**Anion exchange late peak compared with whole guanidine extract of human thoracic aortic aneurysm tissue**

Guanidine hydrochloride extracts of aneurysmal thoracic aorta from surgical patients were fractionated on DEAE anion exchange resin, and the late, high-salt peak was compared with the unfractionated extract from the same patients. Proteoglycans carry negatively charged sulfated glycosaminoglycans, so they bind the resin strongly and should be concentrated in this peak. Both samples were deglycosylated before digestion.

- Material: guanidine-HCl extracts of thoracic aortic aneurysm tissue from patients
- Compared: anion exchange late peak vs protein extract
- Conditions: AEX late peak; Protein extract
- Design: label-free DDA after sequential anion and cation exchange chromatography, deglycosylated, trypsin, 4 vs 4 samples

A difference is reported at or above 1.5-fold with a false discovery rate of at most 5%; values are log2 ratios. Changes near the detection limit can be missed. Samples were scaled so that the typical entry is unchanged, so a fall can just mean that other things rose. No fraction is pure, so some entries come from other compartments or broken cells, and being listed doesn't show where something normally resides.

Of 1684 proteins compared, 128 were higher and 217 lower in “AEX late peak” than in “Protein extract”.

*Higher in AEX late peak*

| symbol | description | log2 fold change | replicates agreeing | q |
| --- | --- | --- | --- | --- |
| DSP | Desmoplakin | +5.5 | 3/3 | 0.01 |
| FNDC1 | Fibronectin type III domain-containing protein 1 | +5.4 | 4/4 | 0.007 |
| ARG1 | Arginase-1 | +5.1 | 3/3 | 0.003 |
| DCN | Decorin | +4.8 | 4/4 | 0.001 |
| SPECC1 | Cytospin-B | +4.7 | 4/4 | 0.002 |
| COL5A1 | Collagen alpha-1(V) chain | +4.4 | 3/3 | 0.007 |
| HABP2 | Factor VII-activating protease | +4.3 | 4/4 | 0.001 |
| BGN | Biglycan | +4.1 | 4/4 | 0.001 |
| JUP | Junction plakoglobin | +3.8 | 4/4 | 0.02 |
| FMOD | Fibromodulin | +3.7 | 4/4 | 0.002 |
| KIAA1671 | Uncharacterized protein KIAA1671 | +3.6 | 4/4 | 0.01 |
| NUCB1 | Nucleobindin-1 | +3.6 | 4/4 | 0.003 |
| LUM | Lumican | +3.5 | 4/4 | 0.002 |
| GPC1 | Glypican-1 | +3.3 | 4/4 | 0.003 |
| GPC6 | Glypican-6 | +3.2 | 3/3 | 0.03 |
| S100A9 | Protein S100-A9 | +3.1 | 4/4 | 0.006 |
| GRN | Progranulin | +3.1 | 2/2 | 0.04 |
| PPP1R12C | Protein phosphatase 1 regulatory subunit 12C | +3.1 | 3/3 | 0.03 |
| SRPX2 | Sushi repeat-containing protein SRPX2 | +3.1 | 4/4 | 0.02 |
| MAP2K4 | Dual specificity mitogen-activated protein kinase kinase 4 | +3.0 | 4/4 | 0.04 |
| SMAD2/SMAD3 | Mothers against decapentaplegic homolog 2 | +3.0 | 4/4 | 0.01 |
| HOOK3 | Protein Hook homolog 3 | +3.0 | 4/4 | 0.02 |
| RABGAP1 | Rab GTPase-activating protein 1 | +2.9 | 3/3 | 0.04 |
| DLD | Dihydrolipoyl dehydrogenase, mitochondrial | +2.8 | 4/4 | 0.009 |
| CSPG4 | Chondroitin sulfate proteoglycan 4 | +2.6 | 4/4 | 0.005 |
| NCK1 | SH2/SH3 adapter protein NCK1 | +2.5 | 3/3 | 0.04 |
| OMD | Osteomodulin | +2.5 | 4/4 | 0.005 |
| CRIM1 | Cysteine-rich motor neuron 1 protein | +2.5 | 2/2 | 0.04 |
| APLP2 | Amyloid beta precursor like protein 2 | +2.5 | 4/4 | 0.01 |
| APEH | Acylamino-acid-releasing enzyme | +2.5 | 4/4 | 0.03 |
| CD44 | CD44 antigen | +2.4 | 4/4 | 0.003 |
| IL34 | Interleukin-34 | +2.4 | 4/4 | 0.04 |
| SPAG9 | C-Jun-amino-terminal kinase-interacting protein 4 | +2.4 | 3/3 | 0.03 |
| APP | Amyloid-beta precursor protein | +2.4 | 4/4 | 0.02 |
| PBXIP1 | Pre-B-cell leukemia transcription factor-interacting protein 1 | +2.3 | 3/3 | 0.03 |
| PPP1R7 | Protein phosphatase 1 regulatory subunit 7 | +2.3 | 4/4 | 0.04 |
| TMX4 | Thioredoxin-related transmembrane protein 4 | +2.2 | 4/4 | 0.01 |
| DPT | Dermatopontin | +2.2 | 4/4 | 0.01 |
| CCL18 | C-C motif chemokine 18 | +2.1 | 2/2 | 0.04 |
| MAMDC2 | MAM domain-containing protein 2 | +2.1 | 4/4 | 0.003 |
| GLG1 | Golgi apparatus protein 1 | +2.1 | 4/4 | 0.01 |
| CANX | Calnexin | +2.1 | 4/4 | 0.005 |
| WASL | Actin nucleation-promoting factor WASL | +2.1 | 4/4 | 0.04 |
| PRKCSH | Glucosidase 2 subunit beta | +2.0 | 4/4 | 0.009 |
| ERC1 | ELKS/Rab6-interacting/CAST family member 1 | +2.0 | 4/4 | 0.01 |
| PACSIN2 | Protein kinase C and casein kinase substrate in neurons protein 2 | +1.9 | 4/4 | 0.01 |
| CYB5B | Cytochrome b5 type B | +1.9 | 4/4 | 0.03 |
| NAP1L4 | Nucleosome assembly protein 1-like 4 | +1.9 | 4/4 | 0.02 |
| RPS27L | Ribosomal protein eS27-like | +1.9 | 4/4 | 0.05 |
| SNED1 | Sushi, nidogen and EGF-like domain-containing protein 1 | +1.9 | 4/4 | 0.05 |
| SSR1 | Translocon-associated protein subunit alpha | +1.8 | 4/4 | 0.04 |
| BZW1 | eIF5-mimic protein 2 | +1.8 | 4/4 | 0.03 |
| CLEC11A | C-type lectin domain family 11 member A | +1.8 | 4/4 | 0.05 |
| COL15A1 | Collagen alpha-1(XV) chain | +1.8 | 4/4 | 0.03 |
| NOTCH3 | Neurogenic locus notch homolog protein 3 | +1.7 | 4/4 | 0.03 |
| SRPX | Sushi repeat-containing protein SRPX | +1.7 | 4/4 | 0.02 |
| EEF1D | Elongation factor 1-delta | +1.7 | 4/4 | 0.02 |
| GARS1 | Glycine--tRNA ligase | +1.7 | 4/4 | 0.03 |
| GFUS | GDP-L-fucose synthase | +1.6 | 4/4 | 0.03 |
| SPARCL1 | SPARC-like protein 1 | +1.6 | 4/4 | 0.01 |
| PDE5A | cGMP-specific 3',5'-cyclic phosphodiesterase | +1.6 | 4/4 | 0.03 |
| CD34 | Hematopoietic progenitor cell antigen CD34 | +1.6 | 4/4 | 0.04 |
| MRC2 | C-type mannose receptor 2 | +1.6 | 4/4 | 0.03 |
| VWF | von Willebrand factor | +1.5 | 3/3 | 0.05 |
| NIPBL | Nipped-B-like protein | +1.5 | 4/4 | 0.04 |
| SPTA1 | Spectrin alpha chain, erythrocytic 1 | +1.5 | 4/4 | 0.01 |
| MASP1 | Mannan-binding lectin serine protease 1 | +1.5 | 4/4 | 0.03 |
| PSMA3 | Proteasome subunit alpha type-3 | +1.5 | 4/4 | 0.03 |
| REEP5 | Receptor expression-enhancing protein 5 | +1.5 | 4/4 | 0.05 |
| LGALS3BP | Galectin-3-binding protein | +1.4 | 4/4 | 0.009 |
| ACTN4 | Alpha-actinin-4 | +1.4 | 4/4 | 0.01 |
| EMILIN1 | EMILIN-1 | +1.3 | 4/4 | 0.01 |
| HSPA4 | Heat shock 70 kDa protein 4 | +1.3 | 4/4 | 0.02 |
| COPG1 | Coatomer subunit gamma-1 | +1.3 | 4/4 | 0.03 |
| MEGF6 | Multiple epidermal growth factor-like domains protein 6 | +1.3 | 4/4 | 0.03 |
| RTN4 | Reticulon-4 | +1.3 | 4/4 | 0.01 |
| FN1 | Fibronectin | +1.3 | 4/4 | 0.02 |
| PSMD2 | 26S proteasome non-ATPase regulatory subunit 2 | +1.3 | 4/4 | 0.03 |
| TUBA4A | Tubulin alpha-4A chain | +1.2 | 4/4 | 0.03 |
| VPS35 | Vacuolar protein sorting-associated protein 35 | +1.2 | 4/4 | 0.03 |
| HSP90B1 | Endoplasmin | +1.2 | 4/4 | 0.01 |
| ACTN1 | Alpha-actinin-1 | +1.2 | 4/4 | 0.009 |
| FBLN1 | Fibulin-1 | +1.2 | 4/4 | 0.02 |
| PSMC6 | 26S proteasome regulatory subunit 10B | +1.2 | 4/4 | 0.04 |
| ANKRD31 | Ankyrin repeat domain-containing protein 31 | +1.2 | 4/4 | 0.04 |
| DCTN1 | Dynactin subunit 1 | +1.2 | 4/4 | 0.01 |
| PTGES3 | Prostaglandin E synthase 3 | +1.1 | 4/4 | 0.04 |
| KPNB1 | Importin subunit beta-1 | +1.1 | 4/4 | 0.03 |
| CLU | Clusterin | +1.1 | 4/4 | 0.02 |
| NID2 | Nidogen-2 | +1.1 | 4/4 | 0.03 |
| PLTP | Phospholipid transfer protein | +1.1 | 4/4 | 0.03 |
| LRP1 | Prolow-density lipoprotein receptor-related protein 1 | +1.1 | 4/4 | 0.03 |
| FLNA | Filamin-A | +1.1 | 4/4 | 0.04 |
| VTN | Vitronectin | +1.1 | 4/4 | 0.01 |
| FBLN5 | Fibulin-5 | +1.1 | 4/4 | 0.03 |
| CRYAB | Alpha-crystallin B chain | +1.1 | 4/4 | 0.02 |
| VCP | Transitional endoplasmic reticulum ATPase | +1.1 | 4/4 | 0.04 |
| ITIH2 | Inter-alpha-trypsin inhibitor heavy chain H2 | +1.0 | 4/4 | 0.02 |
| PURA | Transcriptional activator protein Pur-alpha | +1.0 | 4/4 | 0.03 |
| COL14A1 | Collagen alpha-1(XIV) chain | +1.0 | 4/4 | 0.01 |
| AP2B1 | AP-2 complex subunit beta | +1.0 | 4/4 | 0.03 |
| SPTAN1 | Spectrin alpha chain, non-erythrocytic 1 | +1.0 | 4/4 | 0.03 |
| C4A | Complement C4-A | +1.0 | 4/4 | 0.03 |
| HSP90AA1 | Heat shock protein HSP 90-alpha | +1.0 | 4/4 | 0.01 |
| EFEMP2 | EGF-containing fibulin-like extracellular matrix protein 2 | +1.0 | 4/4 | 0.04 |
| ITGA1 | Integrin alpha-1 | +1.0 | 4/4 | 0.02 |
| C4BPA | C4b-binding protein alpha chain | +1.0 | 4/4 | 0.05 |
| CORO1B | Coronin-1B | +1.0 | 4/4 | 0.04 |
| CAND1 | Cullin-associated NEDD8-dissociated protein 1 | +1.0 | 4/4 | 0.05 |
| SERPINA4 | Kallistatin | +1.0 | 4/4 | 0.04 |
| CP | Ceruloplasmin | +0.9 | 4/4 | 0.03 |
| LTBP4 | Latent-transforming growth factor beta-binding protein 4 | +0.9 | 4/4 | 0.05 |
| C3 | Complement C3 | +0.9 | 4/4 | 0.04 |
| HSP90AB1 | Heat shock protein HSP 90-beta | +0.9 | 4/4 | 0.03 |
| MYLK | Myosin light chain kinase, smooth muscle | +0.9 | 4/4 | 0.03 |
| FLNC | Filamin-C | +0.9 | 4/4 | 0.04 |
| A2M | Alpha-2-macroglobulin | +0.9 | 4/4 | 0.02 |
| ARHGAP1 | Rho GTPase-activating protein 1 | +0.8 | 4/4 | 0.05 |
| CPXM2 | Inactive carboxypeptidase-like protein X2 | +0.8 | 4/4 | 0.04 |
| ANXA6 | Annexin A6 | +0.8 | 4/4 | 0.03 |
| TUBA1B | Tubulin alpha-1B chain | +0.7 | 4/4 | 0.03 |
| APCS | Serum amyloid P-component | +0.7 | 4/4 | 0.04 |
| TGM2 | Protein-glutamine gamma-glutamyltransferase 2 | +0.7 | 4/4 | 0.04 |
| LDHB | L-lactate dehydrogenase B chain | +0.7 | 4/4 | 0.04 |
| IQGAP1 | Ras GTPase-activating-like protein IQGAP1 | +0.7 | 4/4 | 0.04 |
| TUBB4B | Tubulin beta-4B chain | +0.7 | 4/4 | 0.04 |
| ACTA2 | Actin, aortic smooth muscle | +0.6 | 4/4 | 0.04 |
| HSPB1 | Heat shock protein beta-1 | +0.6 | 4/4 | 0.04 |

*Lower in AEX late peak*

| symbol | name | log2 fold change | replicates agreeing | q |
| --- | --- | --- | --- | --- |
| GC | Vitamin D-binding protein | -7.2 | 3/3 | 0.01 |
| PTBP1 | Polypyrimidine tract-binding protein 1 | -6.3 | 2/2 | 0.04 |
| A1BG | Alpha-1B-glycoprotein | -6.2 | 2/2 | 0.006 |
| CFHR1 | Complement factor H-related protein 1 | -5.9 | 3/3 | 0.01 |
| APOH | Beta-2-glycoprotein 1 | -5.8 | 4/4 | 0.001 |
| VASP | Vasodilator-stimulated phosphoprotein | -5.5 | 2/2 | 0.01 |
| STIP1 | Stress-induced-phosphoprotein 1 | -5.4 | 4/4 | 0.002 |
| FABP3 | Fatty acid-binding protein, heart | -5.4 | 2/2 | 0.03 |
| PDCD10 | Programmed cell death protein 10 | -5.3 | 2/2 | 0.01 |
| SOD1 | Superoxide dismutase [Cu-Zn] | -5.2 | 4/4 | 0.001 |
| AZGP1 | Zinc-alpha-2-glycoprotein | -5.1 | 3/3 | 0.01 |
| PLIN3 | Perilipin-3 | -5.0 | 2/2 | 0.01 |
| PEBP1 | Phosphatidylethanolamine-binding protein 1 | -5.0 | 4/4 | 0.001 |
| CLEC3B | Tetranectin | -4.9 | 2/2 | 0.01 |
| RAD23B | UV excision repair protein RAD23 homolog B | -4.9 | 2/2 | 0.03 |
| CMPK1 | UMP-CMP kinase | -4.9 | 3/3 | 0.009 |
| IGFBP6 | Insulin-like growth factor-binding protein 6 | -4.8 | 3/3 | 0.01 |
| LYZ | Lysozyme C | -4.8 | 4/4 | 0.006 |
| UBE2N/UBE2NL | Ubiquitin-conjugating enzyme E2 N | -4.8 | 2/2 | 0.02 |
| UACA | Uveal autoantigen with coiled-coil domains and ankyrin repeats | -4.7 | 3/3 | 0.009 |
| ORM2 | Alpha-1-acid glycoprotein 2 | -4.7 | 2/2 | 0.01 |
| TPT1 | Translationally-controlled tumor protein | -4.4 | 3/3 | 0.009 |
| PSME1 | Proteasome activator complex subunit 1 | -4.4 | 2/2 | 0.02 |
| TF | Serotransferrin | -4.3 | 4/4 | 0.001 |
| MAP1LC3B/MAP1LC3B2 | Microtubule-associated protein 1 light chain 3 beta | -4.3 | 2/2 | 0.02 |
| SNX3 | Sorting nexin-3 | -4.3 | 2/2 | 0.03 |
| PRDX5 | Peroxiredoxin-5, mitochondrial | -4.3 | 3/3 | 0.005 |
| AHSG | Alpha-2-HS-glycoprotein | -4.3 | 3/3 | 0.003 |
| AK1 | Adenylate kinase isoenzyme 1 | -4.2 | 3/3 | 0.003 |
| UBE2L3/UBE2L5 | Ubiquitin-conjugating enzyme E2 L3 | -4.2 | 4/4 | 0.006 |
| UBE2V1 | Ubiquitin-conjugating enzyme E2 variant 1 | -4.1 | 4/4 | 0.006 |
| KHSRP | Far upstream element-binding protein 2 | -4.1 | 2/2 | 0.03 |
| GATD3 | Glutamine amidotransferase-like class 1 domain-containing protein 3, mitochondrial | -4.1 | 3/3 | 0.009 |
| CFH | Complement factor H | -4.0 | 4/4 | 0.002 |
| TAGLN | Transgelin | -4.0 | 4/4 | 0.002 |
| SFPQ | Splicing factor, proline- and glutamine-rich | -3.9 | 4/4 | 0.03 |
| LGALS3 | Galectin-3 | -3.9 | 4/4 | 0.003 |
| HEBP2 | Heme-binding protein 2 | -3.8 | 3/3 | 0.008 |
| HSPD1 | 60 kDa heat shock protein, mitochondrial | -3.8 | 3/3 | 0.006 |
| UBE2I | SUMO-conjugating enzyme UBC9 | -3.8 | 2/2 | 0.03 |
| B2M | Beta-2-microglobulin | -3.7 | 3/3 | 0.008 |
| PSME2 | Proteasome activator complex subunit 2 | -3.7 | 2/2 | 0.04 |
| CAPG | Macrophage-capping protein | -3.7 | 3/3 | 0.01 |
| RNASE1 | Ribonuclease pancreatic | -3.7 | 3/3 | 0.007 |
| CD55 | Complement decay-accelerating factor | -3.6 | 2/2 | 0.03 |
| TPD52L2 | Tumor protein D54 | -3.6 | 3/3 | 0.007 |
| AHNAK | Neuroblast differentiation-associated protein AHNAK | -3.6 | 4/4 | 0.001 |
| PSMD7 | 26S proteasome non-ATPase regulatory subunit 7 | -3.6 | 3/3 | 0.009 |
| CNN2 | Calponin-2 | -3.6 | 4/4 | 0.009 |
| MCTS1/MCTS2 | Malignant T-cell-amplified sequence 1 | -3.6 | 2/2 | 0.03 |
| BST1 | ADP-ribosyl cyclase/cyclic ADP-ribose hydrolase 2 | -3.6 | 3/3 | 0.008 |
| TPPP | Tubulin polymerization-promoting protein | -3.6 | 2/2 | 0.04 |
| F12 | Coagulation factor XII | -3.5 | 2/2 | 0.03 |
| UCHL1 | Ubiquitin carboxyl-terminal hydrolase isozyme L1 | -3.5 | 4/4 | 0.003 |
| DUSP3 | Dual specificity protein phosphatase 3 | -3.5 | 4/4 | 0.005 |
| CSTB | Cystatin-B | -3.5 | 4/4 | 0.007 |
| LOXL1 | Lysyl oxidase homolog 1 | -3.4 | 4/4 | 0.01 |
| IGFBP7 | Insulin-like growth factor-binding protein 7 | -3.4 | 4/4 | 0.007 |
| HNRNPR | Heterogeneous nuclear ribonucleoprotein R | -3.4 | 4/4 | 0.006 |
| PFN1 | Profilin-1 | -3.4 | 4/4 | 0.005 |
| COTL1 | Coactosin-like protein | -3.3 | 4/4 | 0.004 |
| ALB | Albumin | -3.3 | 4/4 | 0.003 |
| PPP1R12B | Protein phosphatase 1 regulatory subunit 12B | -3.3 | 4/4 | 0.03 |
| AHNAK2 | Protein AHNAK2 | -3.3 | 3/3 | 0.01 |
| ARPC5 | Actin-related protein 2/3 complex subunit 5 | -3.2 | 4/4 | 0.003 |
| TXN | Thioredoxin | -3.2 | 4/4 | 0.002 |
| CENPE | Centromere-associated protein E | -3.2 | 3/3 | 0.01 |
| GYG1 | Glycogenin-1 | -3.2 | 4/4 | 0.009 |
| HNRNPM | Heterogeneous nuclear ribonucleoprotein M | -3.1 | 4/4 | 0.006 |
| SORBS2 | Sorbin and SH3 domain-containing protein 2 | -3.1 | 4/4 | 0.02 |
| TTR | Transthyretin | -3.1 | 4/4 | 0.009 |
| CFD | Complement factor D | -3.1 | 3/3 | 0.04 |
| HINT1 | Adenosine 5'-monophosphoramidase HINT1 | -3.1 | 4/4 | 0.004 |
| TAGLN2 | Transgelin-2 | -3.1 | 4/4 | 0.009 |
| CARHSP1 | Calcium-regulated heat-stable protein 1 | -3.1 | 2/2 | 0.03 |
| BLVRB | Flavin reductase (NADPH) | -3.1 | 4/4 | 0.003 |
| SDCBP | Syntenin-1 | -3.0 | 2/2 | 0.03 |
| CNN1 | Calponin-1 | -3.0 | 4/4 | 0.001 |
| DYNC1H1 | Cytoplasmic dynein 1 heavy chain 1 | -3.0 | 4/4 | 0.004 |
| SORBS3 | Vinexin | -3.0 | 4/4 | 0.006 |
| C6 | Complement component C6 | -2.9 | 4/4 | 0.01 |
| HNRNPA3 | Heterogeneous nuclear ribonucleoprotein A3 | -2.9 | 3/3 | 0.01 |
| PARK7 | Parkinson disease protein 7 | -2.9 | 4/4 | 0.005 |
| CHMP2A | Charged multivesicular body protein 2a | -2.9 | 2/2 | 0.04 |
| PPIA | Peptidyl-prolyl cis-trans isomerase A | -2.9 | 4/4 | 0.01 |
| EPS8 | Epidermal growth factor receptor kinase substrate 8 | -2.8 | 2/2 | 0.05 |
| TPSAB1/TPSB2 | Tryptase alpha/beta-1 | -2.8 | 3/3 | 0.009 |
| PCBP1 | Poly(rC)-binding protein 1 | -2.8 | 4/4 | 0.008 |
| RPS12 | Small ribosomal subunit protein eS12 | -2.8 | 4/4 | 0.003 |
| CFL2 | Cofilin-2 | -2.7 | 4/4 | 0.008 |
| ANXA1 | Annexin A1 | -2.7 | 4/4 | 0.006 |
| CAPNS1 | Calpain small subunit 1 | -2.6 | 4/4 | 0.01 |
| DYNC1LI1 | Cytoplasmic dynein 1 light intermediate chain 1 | -2.6 | 3/3 | 0.02 |
| COL4A1 | Collagen alpha-1(IV) chain | -2.6 | 4/4 | 0.004 |
| HNRNPH3 | Heterogeneous nuclear ribonucleoprotein H3 | -2.6 | 3/3 | 0.02 |
| VAPA | Vesicle-associated membrane protein-associated protein A | -2.6 | 3/3 | 0.05 |
| RDX | Radixin | -2.6 | 3/3 | 0.03 |
| CNBP | CCHC-type zinc finger nucleic acid binding protein | -2.5 | 3/3 | 0.03 |
| HRG | Histidine-rich glycoprotein | -2.5 | 4/4 | 0.03 |
| COL4A2 | Collagen alpha-2(IV) chain | -2.5 | 4/4 | 0.003 |
| PCBP2 | Poly(rC)-binding protein 2 | -2.4 | 4/4 | 0.02 |
| CFL1 | Cofilin-1 | -2.4 | 4/4 | 0.007 |
| CHCHD3 | MICOS complex subunit MIC19 | -2.4 | 4/4 | 0.03 |
| COL1A2 | Collagen alpha-2(I) chain | -2.4 | 4/4 | 0.02 |
| PDIA3 | Protein disulfide-isomerase A3 | -2.3 | 4/4 | 0.006 |
| HNRNPAB | Heterogeneous nuclear ribonucleoprotein A/B | -2.3 | 3/3 | 0.03 |
| SMTN | Smoothelin | -2.3 | 4/4 | 0.01 |
| HPX | Hemopexin | -2.3 | 4/4 | 0.003 |
| ADAMTSL1 | ADAMTS-like protein 1 | -2.3 | 3/3 | 0.02 |
| TJP1 | Tight junction protein 1 | -2.3 | 3/3 | 0.02 |
| HNRNPA2B1 | Heterogeneous nuclear ribonucleoproteins A2/B1 | -2.3 | 3/3 | 0.02 |
| NME2 | Nucleoside diphosphate kinase B | -2.3 | 4/4 | 0.009 |
| GUK1 | Guanylate kinase | -2.3 | 4/4 | 0.02 |
| MBNL1/MBNL2/MBNL3 | Muscleblind-like protein 1 | -2.3 | 3/3 | 0.03 |
| PRDX1 | Peroxiredoxin-1 | -2.2 | 4/4 | 0.005 |
| KNG1 | Kininogen-1 | -2.2 | 4/4 | 0.009 |
| PLG | Plasminogen | -2.2 | 4/4 | 0.01 |
| GLOD4 | Glyoxalase domain-containing protein 4 | -2.2 | 4/4 | 0.02 |
| PPIB | Peptidyl-prolyl cis-trans isomerase B | -2.1 | 4/4 | 0.006 |
| PCOLCE | Procollagen C-endopeptidase enhancer 1 | -2.1 | 4/4 | 0.006 |
| SORBS1 | Sorbin and SH3 domain-containing protein 1 | -2.1 | 4/4 | 0.006 |
| SYNCRIP | Heterogeneous nuclear ribonucleoprotein Q | -2.1 | 4/4 | 0.03 |
| ADGRE5 | Adhesion G protein-coupled receptor E5 | -2.1 | 3/3 | 0.03 |
| PRDX3 | Thioredoxin-dependent peroxide reductase, mitochondrial | -2.0 | 4/4 | 0.03 |
| CFB | Complement factor B | -2.0 | 4/4 | 0.008 |
| PDLIM1 | PDZ and LIM domain protein 1 | -2.0 | 4/4 | 0.02 |
| SRI | Sorcin | -2.0 | 4/4 | 0.04 |
| PGLS | 6-phosphogluconolactonase | -2.0 | 4/4 | 0.04 |
| KLKB1 | Plasma kallikrein | -2.0 | 4/4 | 0.03 |
| ZYX | Zyxin | -2.0 | 4/4 | 0.03 |
| EIF5A/EIF5A2/EIF5AL1 | Eukaryotic translation initiation factor 5A-1 | -2.0 | 4/4 | 0.01 |
| HNRNPA0 | Heterogeneous nuclear ribonucleoprotein A0 | -1.9 | 4/4 | 0.03 |
| SBDS | Ribosome maturation protein SBDS | -1.9 | 4/4 | 0.009 |
| GLO1 | Lactoylglutathione lyase | -1.9 | 4/4 | 0.01 |
| TPI1 | Triosephosphate isomerase | -1.9 | 4/4 | 0.007 |
| PDLIM3 | PDZ and LIM domain protein 3 | -1.9 | 4/4 | 0.007 |
| VCL | Vinculin | -1.9 | 4/4 | 0.01 |
| NME1 | Nucleoside diphosphate kinase A | -1.9 | 4/4 | 0.04 |
| ECHS1 | Enoyl-CoA hydratase, mitochondrial | -1.8 | 4/4 | 0.02 |
| PABPC1/PABPC3 | Polyadenylate-binding protein 1 | -1.8 | 4/4 | 0.04 |
| VPS4B | Vacuolar protein sorting-associated protein 4B | -1.8 | 4/4 | 0.04 |
| ANXA2/ANXA2P2 | Annexin A2 | -1.7 | 4/4 | 0.009 |
| GSTM2 | Glutathione S-transferase Mu 2 | -1.7 | 4/4 | 0.01 |
| SERPINA1 | Alpha-1-antitrypsin | -1.7 | 4/4 | 0.02 |
| LAMP1 | Lysosome-associated membrane glycoprotein 1 | -1.6 | 4/4 | 0.02 |
| ELAVL1 | ELAV-like protein 1 | -1.6 | 4/4 | 0.05 |
| LGALS1 | Galectin-1 | -1.6 | 4/4 | 0.009 |
| ANXA4 | Annexin A4 | -1.6 | 4/4 | 0.01 |
| HSPA9 | Stress-70 protein, mitochondrial | -1.6 | 4/4 | 0.03 |
| DDAH1 | N(G),N(G)-dimethylarginine dimethylaminohydrolase 1 | -1.6 | 4/4 | 0.04 |
| PRDX6 | Peroxiredoxin-6 | -1.5 | 4/4 | 0.005 |
| RPS10/RPS10P5 | Small ribosomal subunit protein eS10 | -1.4 | 4/4 | 0.04 |
| RAB7A | Ras-related protein Rab-7a | -1.4 | 4/4 | 0.04 |
| FHL3 | Four and a half LIM domains protein 3 | -1.4 | 4/4 | 0.04 |
| SCUBE3 | Signal peptide, CUB and EGF-like domain-containing protein 3 | -1.4 | 4/4 | 0.04 |
| PRDX2 | Peroxiredoxin-2 | -1.4 | 4/4 | 0.03 |
| C8B | Complement component C8 beta chain | -1.3 | 4/4 | 0.03 |
| MDH1 | Malate dehydrogenase, cytoplasmic | -1.3 | 4/4 | 0.02 |
| F2 | Prothrombin | -1.3 | 4/4 | 0.02 |
| H2AC18/H2AC11/H2AC14/… | Histone H2A type 2-A | -1.3 | 4/4 | 0.02 |
| PDLIM2 | PDZ and LIM domain protein 2 | -1.3 | 4/4 | 0.02 |
| DDAH2 | Putative hydrolase DDAH2 | -1.3 | 4/4 | 0.03 |
| HNRNPH1 | Heterogeneous nuclear ribonucleoprotein H | -1.3 | 4/4 | 0.04 |
| SBSPON | Somatomedin-B and thrombospondin type-1 domain-containing protein | -1.2 | 4/4 | 0.04 |
| LPP | Lipoma-preferred partner | -1.2 | 4/4 | 0.03 |
| SELENBP1 | Methanethiol oxidase | -1.2 | 4/4 | 0.02 |
| PSMB1 | Proteasome subunit beta type-1 | -1.2 | 4/4 | 0.04 |
| PDLIM5 | PDZ and LIM domain protein 5 | -1.2 | 4/4 | 0.02 |
| GSN | Gelsolin | -1.2 | 4/4 | 0.02 |
| GPX3 | Glutathione peroxidase 3 | -1.2 | 4/4 | 0.03 |
| CKB | Creatine kinase B-type | -1.2 | 4/4 | 0.05 |
| FHL2 | Four and a half LIM domains protein 2 | -1.1 | 4/4 | 0.03 |
| ANXA11 | Annexin A11 | -1.1 | 4/4 | 0.02 |
| DSTN | Destrin | -1.1 | 4/4 | 0.02 |
| TES | Testin | -1.1 | 4/4 | 0.03 |
| LDB3 | LIM domain-binding protein 3 | -1.0 | 4/4 | 0.04 |
| HTRA1 | Serine protease HTRA1 | -1.0 | 4/4 | 0.02 |
| SERPINF1 | Pigment epithelium-derived factor | -1.0 | 4/4 | 0.03 |
| RPL12 | Large ribosomal subunit protein uL11 | -0.9 | 4/4 | 0.05 |
| SERPINH1 | Serpin H1 | -0.9 | 4/4 | 0.05 |
| GSTP1 | Glutathione S-transferase P | -0.8 | 4/4 | 0.04 |

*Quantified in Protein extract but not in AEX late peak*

| gene name | protein name | replicates detected |
| --- | --- | --- |
| FKBP1A | Peptidyl-prolyl cis-trans isomerase FKBP1A | 4/4 |
| SH3BGRL | Adapter SH3BGRL | 4/4 |
| ORM1 | Alpha-1-acid glycoprotein 1 | 4/4 |
| DDT/DDTL | D-dopachrome decarboxylase | 4/4 |
| CST3 | Cystatin-C | 4/4 |
| EIF4H | Eukaryotic translation initiation factor 4H | 4/4 |
| FKBP2 | Peptidyl-prolyl cis-trans isomerase FKBP2 | 4/4 |
| HSPE1 | 10 kDa heat shock protein, mitochondrial | 4/4 |
| ARPC5L | Actin-related protein 2/3 complex subunit 5-like protein | 4/4 |
| CRK | Adapter molecule crk | 4/4 |
| PIN1 | Peptidyl-prolyl cis-trans isomerase NIMA-interacting 1 | 4/4 |
| SH3BGRL3 | SH3 domain-binding glutamic acid-rich-like protein 3 | 4/4 |
| SRSF1 | Serine/arginine-rich splicing factor 1 | 4/4 |
| HNRNPDL | Heterogeneous nuclear ribonucleoprotein D-like | 4/4 |
| AFM | Afamin | 4/4 |
| CRKL | Crk-like protein | 4/4 |
| SNX12 | Sorting nexin-12 | 4/4 |
| YBX1 | Y-box-binding protein 1 | 4/4 |
| MANF | Mesencephalic astrocyte-derived neurotrophic factor | 4/4 |
| PAFAH1B2 | Platelet-activating factor acetylhydrolase IB subunit alpha2 | 4/4 |
| BAG2 | BAG family molecular chaperone regulator 2 | 4/4 |
| SRSF2 | Serine/arginine-rich splicing factor 2 | 4/4 |
| PSMD9 | 26S proteasome non-ATPase regulatory subunit 9 | 4/4 |
| FUBP1 | Far upstream element-binding protein 1 | 4/4 |
| EWSR1 | RNA-binding protein EWS | 4/4 |
| TAX1BP3 | Tax1-binding protein 3 | 4/4 |
| SSBP1 | Single-stranded DNA-binding protein, mitochondrial | 4/4 |
| SF1 | Splicing factor 1 | 4/4 |
| DNAJB1 | DnaJ homolog subfamily B member 1 | 4/4 |
| TMOD3 | Tropomodulin-3 | 4/4 |
| NECAP2 | Adaptin ear-binding coat-associated protein 2 | 4/4 |
| NPC2 | NPC intracellular cholesterol transporter 2 | 4/4 |
| LIN7C | Protein lin-7 homolog C | 4/4 |
| CFHR2 | Complement factor H-related protein 2 | 4/4 |
| GORASP2 | Golgi reassembly-stacking protein 2 | 4/4 |
| ATP6V1E1 | V-type proton ATPase subunit E 1 | 4/4 |

Many proteoglycans are higher in the late peak, including decorin, biglycan, fibromodulin, lumican, glypicans 1 and 6, CSPG4 and osteomodulin. Plasma proteins (vitamin D-binding protein, alpha-1B-glycoprotein, beta-2-glycoprotein 1, orosomucoid, transferrin, fetuin-A) and many small cytosolic proteins are lower. These shifts reflect binding and elution on the resin, not differences in the tissue.